# Salmo salar LOC101448046 – trypsin

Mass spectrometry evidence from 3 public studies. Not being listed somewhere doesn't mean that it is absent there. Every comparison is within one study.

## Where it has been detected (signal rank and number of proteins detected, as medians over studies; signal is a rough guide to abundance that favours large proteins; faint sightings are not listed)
blood plasma — #100 of 370 (1 study)
blood serum — #120 of 440 (1 study)
pituitary gland — #3500 of 9400 (1 study)